## Mesocricetus auratus Tecr – very-long-chain enoyl-CoA reductase

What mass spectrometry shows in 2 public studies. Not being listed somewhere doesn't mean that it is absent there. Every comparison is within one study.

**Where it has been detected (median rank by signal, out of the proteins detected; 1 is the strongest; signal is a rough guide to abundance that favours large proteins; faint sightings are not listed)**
BHK-21 cells	no. 820 of 7000 (1 study)
inferior colliculus	no. 2000 of 5000 (1 study)

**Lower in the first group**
hamster BHK-21 fibroblast cells; 4 °C cold exposure vs 37 °C: 1.4-fold (n=4)